# Proteome of human blood outgrowth endothelial cells in culture (1 to 396 of 8329)

Blood outgrowth endothelial cells arise from circulating progenitors in peripheral blood and are expanded in culture, giving a patient-accessible model of endothelium. Untreated cultures were lysed whole and analysed by label-free proteomics as part of a comparison with organ-derived endothelial cells and with interferon-gamma stimulation.

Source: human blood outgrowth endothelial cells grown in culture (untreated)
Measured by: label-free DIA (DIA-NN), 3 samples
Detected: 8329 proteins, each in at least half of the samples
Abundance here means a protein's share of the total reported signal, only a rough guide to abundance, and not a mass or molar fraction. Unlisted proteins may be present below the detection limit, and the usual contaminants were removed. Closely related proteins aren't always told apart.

1. ACTB/ACTG1 [3.6%]
2. VIM [3.1%]
3. H2BC12/H2BC12L/H2BC5/… [2.1%]
4. GAPDH [1.8%]
5. H2AX/H2AC21 [1.6%]
6. ACTG1 [1.3%]
7. LGALS1 [1.2%]
8. PPIAL4H/PPIA [0.87%]
9. ANXA2 [0.87%]
10. MIF [0.79%]
11. TUBB8B/TUBB4A/TUBB/… [0.65%]
12. FN1 [0.61%]
13. TUBA4A/TUBA1C/TUBA8 [0.53%]
14. PFN1 [0.52%]
15. H4C1 [0.5%]
16. CTSB [0.49%]
17. PKM [0.47%]
18. H3-7 [0.47%]
19. HSPB1 [0.46%]
20. TXNDC5 [0.45%]
21. ENO1 [0.44%]
22. TUBB [0.44%]
23. AHNAK [0.41%]
24. S100A6 [0.4%]
25. THBS1 [0.39%]
26. PPIA [0.39%]
27. TUBA1C [0.39%]
28. TMSB4X [0.36%]
29. VWF [0.36%]
30. TGM2 [0.36%]
31. LDHA [0.36%]
32. MYH9 [0.34%]
33. ALDOA [0.34%]
34. ANXA5 [0.33%]
35. P4HB [0.33%]
36. H2AC4/H2AC20/H2AC18/… [0.32%]
37. YWHAZ [0.32%]
38. HSP90B1 [0.32%]
39. FKBP1A [0.31%]
40. MYL6 [0.31%]
41. CFL1 [0.3%]
42. HSPA5 [0.3%]
43. MYL9 [0.29%]
44. RTN4 [0.28%]
45. LAMP2 [0.28%]
46. RPS27A [0.27%]
47. FABP5 [0.27%]
48. TPI1 [0.26%]
49. TAGLN2 [0.26%]
50. TPP1 [0.26%]
51. PDIA3 [0.25%]
52. LAMP1 [0.25%]
53. RPL27A [0.25%]
54. MYL12B/MYL12A [0.24%]
55. RPL6 [0.24%]
56. PGK1 [0.24%]
57. PRDX1 [0.24%]
58. HSPA8 [0.24%]
59. VAT1 [0.24%]
60. FABP4 [0.23%]
61. PSAP [0.23%]
62. S100A10 [0.22%]
63. RPS18 [0.21%]
64. SERPINE1 [0.21%]
65. CALR [0.21%]
66. EEF1A1/EEF1A1P5 [0.2%]
67. RPL23A [0.19%]
68. HSPG2 [0.19%]
69. RPL4 [0.19%]
70. EEF2 [0.19%]
71. LMNA [0.18%]
72. HSPE1 [0.18%]
73. TUBAL3/TUBA4A/TUBA1C/… [0.18%]
74. PRDX6 [0.17%]
75. RPS9 [0.17%]
76. UCHL1 [0.17%]
77. H3C1/H3-3A/H3-4/… [0.17%]
78. PGAM2/PGAM1 [0.17%]
79. FLNB [0.17%]
80. RPS3A [0.17%]
81. MSN [0.16%]
82. PTMA [0.16%]
83. CLIC1 [0.16%]
84. RPS6 [0.15%]
85. PPIB [0.15%]
86. CS [0.15%]
87. VCP [0.15%]
88. HNRNPA2B1 [0.15%]
89. RPS8 [0.15%]
90. FLNA [0.15%]
91. WDR1 [0.14%]
92. H1-5 [0.14%]
93. GSTO1 [0.14%]
94. GSTP1 [0.14%]
95. CKAP4 [0.14%]
96. LDHB [0.13%]
97. RPL18 [0.13%]
98. CANX [0.13%]
99. TPM3 [0.13%]
100. RPL12 [0.13%]
101. ANXA1 [0.13%]
102. ATP5F1A [0.13%]
103. CAVIN2 [0.12%]
104. MDH2 [0.12%]
105. HSP90AB1 [0.12%]
106. PDIA6 [0.12%]
107. CTSD [0.12%]
108. RPS25 [0.12%]
109. ACTN1 [0.12%]
110. RPS13 [0.12%]
111. RPL27 [0.12%]
112. PDLIM1 [0.12%]
113. PDIA4 [0.12%]
114. RHOC/RHOA [0.12%]
115. HNRNPK [0.12%]
116. PGAM1 [0.12%]
117. TPM4 [0.12%]
118. RAN [0.11%]
119. TMSB10 [0.11%]
120. HSPD1 [0.11%]
121. SERPINH1 [0.11%]
122. PRCP [0.11%]
123. RPL13 [0.11%]
124. PLS3 [0.11%]
125. EEF1G [0.11%]
126. CALU [0.11%]
127. RPL26/RPL26L1 [0.11%]
128. RPS16 [0.11%]
129. SRSF3 [0.1%]
130. NPM1 [0.1%]
131. ARHGDIA [0.1%]
132. EEF1D [0.1%]
133. CCN1 [0.1%]
134. CCT8 [0.1%]
135. ZYX [0.1%]
136. TUBB6 [0.1%]
137. RCN1 [0.1%]
138. RPS4Y1/RPS4X/RPS4Y2 [0.1%]
139. CAP1 [0.1%]
140. TKT [0.1%]
141. PTGES3 [0.1%]
142. RPSA [0.1%]
143. RPS3 [0.1%]
144. S100A11 [0.1%]
145. FSCN1 [0.099%]
146. CAV1 [0.098%]
147. RPL34 [0.098%]
148. RPLP2 [0.098%]
149. CD59 [0.097%]
150. RPS14 [0.097%]
151. EIF5A/EIF5A2 [0.097%]
152. ITGB1 [0.097%]
153. SLC25A3 [0.096%]
154. RPL36 [0.096%]
155. VDAC1 [0.095%]
156. RPS15A [0.094%]
157. COL18A1 [0.094%]
158. GPI [0.093%]
159. EEF1B2 [0.092%]
160. PRDX5 [0.092%]
161. H1-4/H1-3/H1-2 [0.091%]
162. ANXA6 [0.091%]
163. RPL19 [0.091%]
164. CALM1/CALM2/CALM3 [0.091%]
165. CAVIN1 [0.09%]
166. EHD2 [0.09%]
167. RPL35A [0.09%]
168. MCAM [0.09%]
169. ATP5F1B [0.089%]
170. MVP [0.089%]
171. PGD [0.089%]
172. ACTR3 [0.088%]
173. RPL10A [0.088%]
174. TUBA3E [0.087%]
175. XPNPEP3 [0.087%]
176. RPL7 [0.086%]
177. RPL35 [0.086%]
178. RPL14 [0.085%]
179. RPS5 [0.085%]
180. RPS2 [0.085%]
181. RPLP0 [0.085%]
182. SH3BGRL3 [0.084%]
183. RPL10 [0.083%]
184. PCBP1 [0.083%]
185. HNRNPC [0.083%]
186. ACTR2 [0.082%]
187. RPL8 [0.082%]
188. HNRNPU [0.082%]
189. CLTC [0.082%]
190. RPL23 [0.082%]
191. RPL24 [0.082%]
192. PECAM1 [0.081%]
193. SET [0.081%]
194. GANAB [0.081%]
195. RPL7A [0.08%]
196. RPS4X [0.08%]
197. RPS26 [0.079%]
198. SOD1 [0.079%]
199. HNRNPM [0.079%]
200. HNRNPD [0.078%]
201. ACTN4 [0.078%]
202. KRT7 [0.077%]
203. WARS1 [0.077%]
204. SRI [0.077%]
205. CCN2 [0.077%]
206. TRIM28 [0.076%]
207. FAU [0.076%]
208. RAP1A [0.076%]
209. RPS20 [0.076%]
210. SLC25A5 [0.076%]
211. ABR [0.075%]
212. ARPC4 [0.075%]
213. ENG [0.075%]
214. NCL [0.074%]
215. RPL21 [0.074%]
216. RPS10 [0.074%]
217. TLN1 [0.073%]
218. HMGA1 [0.073%]
219. PRKCSH [0.073%]
220. TALDO1 [0.073%]
221. HSPA6 [0.072%]
222. RNH1 [0.071%]
223. RPL9 [0.071%]
224. RPL29 [0.071%]
225. GNAI2 [0.071%]
226. RAC3/RAC1 [0.07%]
227. DDOST [0.069%]
228. UBE2I [0.069%]
229. ARPC3 [0.069%]
230. CTSC [0.068%]
231. RPL31 [0.068%]
232. UBA1 [0.068%]
233. NAMPT [0.068%]
234. LASP1 [0.068%]
235. HHIP [0.067%]
236. RPL32 [0.067%]
237. RPL22 [0.067%]
238. RPL17 [0.067%]
239. GDI2 [0.067%]
240. RPS19 [0.066%]
241. MGST2 [0.066%]
242. GPX1 [0.066%]
243. ALG2 [0.066%]
244. COL4A2 [0.066%]
245. ITGA5 [0.065%]
246. HSP90AA1 [0.065%]
247. PHB1 [0.065%]
248. NUTF2 [0.065%]
249. VCL [0.065%]
250. MAP4 [0.065%]
251. RPS12 [0.064%]
252. RPL13A [0.064%]
253. SURF4 [0.064%]
254. ILF3 [0.063%]
255. SLC25A6 [0.063%]
256. PAFAH1B2 [0.063%]
257. CYB5R3 [0.063%]
258. DBI [0.062%]
259. NES [0.062%]
260. CDC37 [0.062%]
261. PLEC [0.062%]
262. NME2P1/NME2 [0.062%]
263. PARK7 [0.062%]
264. DPYSL2 [0.061%]
265. TXN [0.061%]
266. RPL3 [0.061%]
267. GNS [0.061%]
268. ILVBL [0.061%]
269. CLIC4 [0.061%]
270. HTRA1 [0.06%]
271. RPN1 [0.059%]
272. HINT1 [0.059%]
273. HNRNPA1/HNRNPA1L2 [0.059%]
274. SSR1 [0.059%]
275. RPL38 [0.059%]
276. HYOU1 [0.059%]
277. TXNDC17 [0.059%]
278. MACROH2A1 [0.058%]
279. SPARC [0.058%]
280. ARF4 [0.058%]
281. PNP [0.058%]
282. PSMA1 [0.057%]
283. MDH1 [0.057%]
284. RACK1 [0.057%]
285. KRT18 [0.056%]
286. RPL39/RPL39P5 [0.056%]
287. RPS17 [0.056%]
288. PHB2 [0.056%]
289. HSPA9 [0.056%]
290. YWHAE [0.056%]
291. SND1 [0.056%]
292. RAB7A [0.056%]
293. PRDX2 [0.055%]
294. CD9 [0.055%]
295. RPL11 [0.055%]
296. NANS [0.054%]
297. RPL18A [0.054%]
298. ATP5ME [0.054%]
299. ARHGDIB [0.054%]
300. BCAP31 [0.054%]
301. HNRNPA3 [0.053%]
302. MT-CO2 [0.053%]
303. PCBP3/PCBP1/PCBP2 [0.053%]
304. RPL28 [0.052%]
305. TFPI2 [0.052%]
306. RPS21 [0.052%]
307. VDAC2 [0.052%]
308. CD63 [0.052%]
309. LMAN2 [0.052%]
310. HADHB [0.052%]
311. RPS28 [0.051%]
312. CMPK1 [0.051%]
313. CCT3 [0.051%]
314. IQGAP1 [0.051%]
315. GDF15 [0.05%]
316. DDT [0.05%]
317. PTMS [0.05%]
318. ANP32A [0.05%]
319. RAC1 [0.05%]
320. GIMAP4 [0.05%]
321. HNRNPH1 [0.05%]
322. FKBP10 [0.05%]
323. CSTB [0.05%]
324. ERP29 [0.05%]
325. HSPA1L [0.049%]
326. SRA1 [0.049%]
327. RPLP1 [0.049%]
328. PPP2R1A [0.049%]
329. LRRC59 [0.049%]
330. PLOD1 [0.049%]
331. YWHAG [0.049%]
332. DYNC1H1 [0.048%]
333. PRXL2A [0.048%]
334. RPS7 [0.048%]
335. AKR1A1 [0.048%]
336. SEC22B [0.048%]
337. PRSS23 [0.048%]
338. STIP1 [0.048%]
339. RPL15 [0.048%]
340. STMN1 [0.048%]
341. CTSZ [0.048%]
342. CDC42 [0.048%]
343. ATP5MG [0.048%]
344. ST13 [0.047%]
345. BSG [0.047%]
346. UBE2V1 [0.047%]
347. RPS27/RPS27L [0.047%]
348. FBLN1 [0.047%]
349. SCARB2 [0.046%]
350. HMGB1 [0.046%]
351. PEBP1 [0.046%]
352. PON2 [0.046%]
353. PLOD2 [0.046%]
354. PSMC1 [0.046%]
355. EHD4 [0.046%]
356. SRSF1 [0.046%]
357. XRCC5 [0.046%]
358. APMAP [0.045%]
359. PSME1 [0.045%]
360. CD93 [0.045%]
361. PSMA7 [0.045%]
362. EIF4A1 [0.045%]
363. FLNC [0.045%]
364. PTBP1 [0.045%]
365. HEXB [0.044%]
366. PFKP [0.044%]
367. ATP6V0C [0.044%]
368. PPA1 [0.044%]
369. LYPLA2 [0.044%]
370. COL4A1 [0.043%]
371. AHCY [0.043%]
372. PCBP2 [0.043%]
373. ANXA3 [0.043%]
374. GSN [0.042%]
375. HSPA1A/HSPA1B [0.042%]
376. ETFA [0.042%]
377. CAPZA1 [0.042%]
378. EFEMP1 [0.042%]
379. PRDX3 [0.042%]
380. HM13 [0.042%]
381. SEPTIN2 [0.042%]
382. NPC2 [0.041%]
383. ARCN1 [0.041%]
384. ALDH1A1 [0.041%]
385. POSTN [0.041%]
386. CAPZB [0.041%]
387. ARF3/ARF1 [0.041%]
388. ACLY [0.041%]
389. MMRN1 [0.04%]
390. MYO1C [0.04%]
391. COPB2 [0.04%]
392. RAP1B/RAP1A [0.04%]
393. MTPN [0.04%]
394. CCT5 [0.04%]
395. RPL5 [0.04%]
396. PDLIM7 [0.039%]

Von Willebrand factor, the main cargo of endothelial Weibel-Palade bodies, ranks among the most abundant proteins. Fibronectin and thrombospondin-1, secreted matrix proteins typical of actively growing endothelium, are also high, alongside the usual cytoskeletal and glycolytic proteins.